## Mus musculus Cavin1, Caveolae-associated protein 1 (entries 1 to 218 of 437)

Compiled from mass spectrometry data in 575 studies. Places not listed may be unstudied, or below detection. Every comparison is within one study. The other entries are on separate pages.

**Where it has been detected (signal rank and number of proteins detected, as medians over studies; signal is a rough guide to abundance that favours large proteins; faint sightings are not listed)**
- gonadal white adipocytes; #7 of 7600 (1 study)
- epididymal white adipose tissue; #8 of 4800 (5 studies, 2 to 130)
- visceral adipose tissue; #20 of 6300 (2 studies, 10 to 30)
- skeletal muscle endothelial cells; #9 of 810 (1 study)
- gonadal adipose tissue; #27 of 6400 (1 study)
- heart endothelial cells; #10 of 820 (1 study)
- intestinal smooth muscle; #11 of 960 (1 study)
- lung endothelial cells; #11 of 900 (1 study)
- nucleus pulposus; #25 of 4300 (1 study)
- middle cerebral artery; #15 of 1100 (1 study)
- gonadal white adipose tissue; #16 of 1000 (1 study)
- lung; #39 of 5400 (20 studies, middle half 31 to 81)
- subcutaneous adipose tissue; #44 of 6200 (2 studies, 9 to 80)
- aortic root; #32 of 2400 (1 study)
- brain endothelial cells; #39 of 3100 (7 studies, 9 to 130)
- thoracic aorta; #48 of 4400 (2 studies, 30 to 67)
- subcutaneous white adipose tissue; #65 of 6100 (3 studies, 54 to 160)
- aorta; #50 of 2800 (6 studies, 16 to 120)
- small mesenteric artery; #33 of 1100 (1 study)
- superior mesenteric artery; #51 of 2400 (1 study)
- aortic arch; #53 of 1700 (3 studies, 49 to 160)
- adipose tissue; #110 of 6500 (1 study)
- bEnd.3 cells; #100 of 5300 (2 studies, 58 to 150)
- sciatic nerve; #110 of 5500 (6 studies, 62 to 430)
- peripheral nerve; #78 of 2900 (1 study)
- intestinal crypt (Paneth cell-enriched); #52 of 1000 (1 study)
- tenocytes; #130 of 6200 (1 study)
- left atrium; #120 of 5300 (2 studies, 120 to 130)
- paw skin; #140 of 6900 (2 studies, 130 to 160)
- glomerular endothelial cells; #110 of 4000 (1 study)
- right atrium; #130 of 5500 (2 studies, 130 to 140)
- flexor digitorum brevis muscle; #74 of 1700 (1 study)
- calvarial osteoblasts; #130 of 4800 (1 study)
- dorsal root ganglion; #170 of 7900 (3 studies, 150 to 340)
- brown adipose tissue; #120 of 4300 (11 studies, middle half 100 to 170)
- circle of Willis; #120 of 4000 (1 study)
- forebrain; #170 of 7600 (1 study)
- tendon; #90 of 1900 (2 studies, 68 to 110)
- diaphragm; #170 of 6100 (1 study)
- distal colon; #180 of 6000 (1 study)
- lymph node fibroblastic reticular cells; #130 of 2800 (1 study)
- large intestine; #210 of 7300 (1 study)
- intestinal villus; #85 of 1000 (1 study)
- lung tumor; #190 of 5000 (2 studies, 66 to 320)
- NIH-3T3 cells; #180 of 4300 (9 studies, middle half 150 to 210)
- cecum; #180 of 4200 (1 study)
- pericytes; #200 of 5000 (1 study)
- Renca cells; #87 of 920 (1 study)
- muscle; #170 of 3500 (3 studies, 150 to 300)
- muscle-tendon junction; #170 of 3400 (1 study)
- colon; #170 of 3400 (11 studies, middle half 130 to 220)
- skin fibroblasts; #220 of 5400 (1 study)
- CLU177 cells; #200 of 4100 (1 study)
- left ventricle; #210 of 4600 (7 studies, 140 to 270)
- cerebral microvessels; #150 of 2300 (1 study)
- intestine; #270 of 7600 (3 studies, 260 to 350)
- proximal colon; #240 of 5900 (1 study)
- right ventricle; #220 of 4800 (4 studies, 160 to 280)
- heart left ventricle; #170 of 2500 (8 studies, middle half 160 to 180)
- lung fibroblasts; #280 of 7100 (1 study)
- stomach; #290 of 7700 (3 studies, 190 to 470)
- heart infarct border zone; #190 of 2900 (1 study)
- heart; #220 of 3400 (38 studies, middle half 190 to 260)
- extensor digitorum longus muscle; #220 of 3400 (2 studies, 140 to 300)
- back skin; #230 of 3600 (1 study)
- 3T3-L1 adipocytes; #220 of 3000 (1 study)
- lung neutrophils; #250 of 3800 (1 study)
- skeletal muscle; #220 of 3000 (18 studies, middle half 180 to 310)
- seminal vesicle; #98 of 560 (1 study)
- muscle stem cells; #330 of 5900 (2 studies, 50 to 610)
- hepatoma cells; #410 of 8600 (1 study)
- fibroblasts; #360 of 6400 (2 studies, 200 to 520)
- embryonic fibroblasts; #310 of 4800 (26 studies, middle half 210 to 440)
- triceps brachii muscle; #200 of 2000 (1 study)
- podocytes; #350 of 5500 (2 studies, 230 to 460)
- soleus muscle; #250 of 2700 (9 studies, middle half 230 to 300)
- trachea; #170 of 1300 (1 study)
- tibialis anterior muscle; #220 of 1900 (4 studies, 150 to 280)
- CT26 cells; #240 of 2100 (1 study)
- kidney glomerulus; #480 of 8800 (1 study)
- skin; #270 of 2600 (4 studies, 130 to 290)
- glomeruli; #510 of 9700 (1 study)
- small intestine; #370 of 5200 (3 studies, 320 to 540)
- ear dermis; #230 of 2000 (1 study)
- cortical astrocytes; #330 of 3900 (2 studies, 320 to 330)
- prostate; #300 of 3100 (2 studies, 270 to 320)
- C2C12 myotubes; #320 of 3700 (4 studies, 230 to 540)
- gastrocnemius muscle; #280 of 2700 (7 studies, 140 to 310)
- Y1 cells; #320 of 3400 (1 study)
- ovary; #470 of 6900 (2 studies, 390 to 540)
- forepaw; #340 of 3500 (1 study)
- pancreatic cancer cells; #510 of 7100 (1 study)
- skeletal muscle fibers; #240 of 1500 (3 studies, 190 to 340)
- sublingual gland; #400 of 3900 (1 study)
- alveolar type 2 cells; #390 of 3700 (1 study)
- ileum; #260 of 1600 (3 studies, 210 to 310)
- liver-recruited macrophages; #450 of 4600 (1 study)
- TtT/GF cells; #300 of 2000 (1 study)
- MEF cells; #480 of 5100 (1 study)
- ileum (Mus musculus with Schistosoma mansoni); #220 of 1100 (1 study)
- saliva; #360 of 2700 (1 study)
- muscle satellite cells; #360 of 2700 (1 study)
- jejunum; #470 of 4500 (4 studies, 210 to 1300)
- MC3T3 cells; #160 of 480 (1 study)
- Pfa1 cells; #460 of 4100 (1 study)
- colon (Mus musculus with Citrobacter rodentium); #510 of 4700 (1 study)
- quadriceps muscle; #410 of 3100 (3 studies, 180 to 550)
- carotid artery; #130 of 300 (1 study)
- cardiomyocytes; #310 of 1600 (4 studies, 160 to 320)
- submandibular gland; #480 of 3900 (1 study)
- intestinal crypts; #480 of 3800 (2 studies, 320 to 640)
- back skin dermis; #340 of 1900 (1 study)
- liver sinusoidal endothelial cells; #640 of 6500 (1 study)
- pancreas; #670 of 7000 (3 studies, 500 to 830)
- E0771 cells; #670 of 6000 (1 study)
- cardiac outflow tract; #690 of 6200 (1 study)
- LLC cells; #650 of 5500 (1 study)
- AML12 cells; #570 of 4100 (3 studies, 500 to 720)
- ML-1 cells; #750 of 7000 (1 study)
- iKras PDAC cells; #640 of 5100 (1 study)
- rectus femoris muscle; #480 of 2700 (1 study)
- small cell lung cancer cells; #720 of 5700 (1 study)
- cecal submucosal edema; #440 of 2100 (1 study)
- spleen; #900 of 7800 (8 studies, middle half 800 to 1500)
- primary myoblasts; #720 of 5000 (2 studies, 590 to 860)
- C2C12 cells; #810 of 6100 (2 studies, 710 to 910)
- thymus; #990 of 7900 (2 studies, 640 to 1300)
- granulosa cells; #640 of 3200 (1 study)
- lung tumor-derived cells; #490 of 1800 (1 study)
- RIL-175 cells; #530 of 1900 (1 study)
- Pfa1 embryonic fibroblasts; #530 of 1900 (1 study)
- liver endothelial cells; #780 of 4100 (1 study)
- type II pneumocytes; #530 of 1600 (1 study)
- mammary xenograft tumor (Homo sapiens with Mus musculus); #1200 of 8100 (1 study)
- Hepa 1-6 cells; #1200 of 7800 (1 study)
- abscess interface (Mus musculus with Staphylococcus aureus); #640 of 2200 (1 study)
- cortical GFP-negative cells; #860 of 3900 (2 studies, 650 to 1100)
- kidney medullary cells; #900 of 4200 (1 study)
- lung adenocarcinoma cells; #1000 of 5500 (1 study)
- C2C12 myoblasts; #590 of 1700 (1 study)
- kidney (Mus musculus with Mouse kidney parvovirus); #660 of 2100 (1 study)
- astrocytes; #1200 of 6800 (2 studies, 640 to 1800)
- periodontal ligament; #340 of 500 (1 study)
- mesangial cells; #920 of 3500 (1 study)
- KP-1 cells; #940 of 3600 (1 study)
- testis; #1200 of 5500 (8 studies, middle half 880 to 1400)
- kidney; #1200 of 5500 (22 studies, middle half 990 to 1600)
- glomerulus; #1100 of 4200 (5 studies, 400 to 1100)
- neuroblastoma tumor; #1500 of 8200 (2 studies, 1200 to 1800)
- mIMCD-3 cells; #1200 of 5100 (2 studies)
- hepatocellular carcinoma tumor; #560 of 1100 (1 study)
- cortical projection neurons; #650 of 1400 (1 study)
- pancreatic ductal adenocarcinoma xenograft (Homo sapiens with Mus musculus); #910 of 2800 (1 study)
- EpH4 cells; #770 of 1800 (1 study)
- olfactory bulb; #1300 of 5200 (2 studies, 910 to 1700)
- pancreatic cancer organoids; #1300 of 5100 (1 study)
- LM3 cells; #1400 of 5800 (1 study)
- round spermatids; #1300 of 5200 (1 study)
- pulmonary artery smooth muscle cells; #870 of 2200 (1 study)
- MPC3 cells; #950 of 2500 (1 study)
- renal proximal tubule cells; #900 of 2000 (1 study)
- kidney cortex; #870 of 1800 (1 study)
- cornea; #710 of 1100 (1 study)
- bone marrow; #1800 of 7600 (2 studies, 1400 to 2200)
- cochlea; #760 of 1300 (1 study)
- cerebellum; #1600 of 5500 (9 studies, middle half 1300 to 1900)
- kidney tubules; #1700 of 6100 (2 studies, 1600 to 1700)
- KPK cells; #1300 of 3700 (1 study)
- spermatogonia; #1900 of 7300 (1 study)
- sperm; #1500 of 4200 (3 studies, 1100 to 1600)
- spinal cord neural stem cells; #1700 of 5400 (1 study)
- colon epithelial cells; #1700 of 4700 (5 studies, 470 to 2300)
- spinal cord; #1400 of 3300 (5 studies, 1100 to 2300)
- microglia; #1900 of 6100 (6 studies, 450 to 2700)
- embryo head; #2200 of 7400 (1 study)
- hypothalamus; #2000 of 6200 (6 studies, 1600 to 2500)
- frontal cortex; #1900 of 5400 (2 studies)
- midbrain; #1800 of 5100 (1 study)
- peritoneal exudate cells; #1800 of 4700 (1 study)
- cultured microglia; #2200 of 7000 (1 study)
- intestinal epithelial cells; #2300 of 7300 (1 study)
- RAW264.7 cells; #1500 of 2800 (1 study)
- pancreatic islets; #2200 of 5900 (5 studies, 760 to 5300)
- retina; #1900 of 4500 (5 studies, 1300 to 3700)
- brain; #2200 of 5800 (31 studies, middle half 1800 to 2700)
- thalamus; #2700 of 8800 (1 study)
- ventral tegmental area; #1700 of 3200 (1 study)
- synovial fluid; #1300 of 2000 (1 study)
- kidney abscess (Mus musculus with Staphylococcus aureus); #1400 of 2100 (1 study)
- striatum; #2500 of 6500 (5 studies, 2000 to 3700)
- cerebrospinal fluid; #1700 of 2800 (1 study)
- cerebral cortex; #2600 of 6500 (10 studies, middle half 2100 to 3300)
- peritoneal mast cells; #2300 of 4700 (1 study)
- hippocampus; #2400 of 5000 (23 studies, middle half 2000 to 3000)
- cortical cultures; #2200 of 4200 (1 study)
- prefrontal cortex; #2700 of 6200 (3 studies, 2400 to 3300)
- MH22a cells; #2700 of 6300 (1 study)
- liver; #2500 of 5300 (57 studies, middle half 1800 to 3100)
- colon epithelium (Mus musculus with Citrobacter rodentium); #2800 of 6300 (1 study)
- small intestine epithelium; #2400 of 4200 (2 studies, 1300 to 3400)
- B16-F10 cells; #3100 of 7400 (1 study)
- pancreatic epithelial cells; #2800 of 5400 (1 study)
- femur; #3000 of 6200 (1 study)
- calvaria; #2600 of 4600 (1 study)
- peritoneal macrophages; #3300 of 6800 (1 study)
- forearm bone; #3200 of 6400 (1 study)
- neural retina; #3300 of 6200 (2 studies, 1800 to 4700)
- gastric epithelial cells; #2700 of 4400 (1 study)
- cortico-hippocampal neurons; #2600 of 3800 (1 study)
- corpus callosum; #3100 of 5100 (2 studies, 2500 to 3700)
- cortex; #2800 of 4200 (1 study)
- spermatocytes; #3700 of 7000 (1 study)
- pelvis; #3700 of 6100 (1 study)
- hippocampal graft (Homo sapiens with Mus musculus); #4200 of 7600 (1 study)
- splenic red pulp macrophages; #4100 of 6400 (1 study)

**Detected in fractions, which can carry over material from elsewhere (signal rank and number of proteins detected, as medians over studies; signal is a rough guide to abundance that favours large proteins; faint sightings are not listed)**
- gonadal white adipocytes, culture medium; #6 of 6900 (1 study)
- lung, nuclear extract; #9 of 7400 (1 study)
- brain microvessels, microvascular fragments; #15 of 9100 (1 study)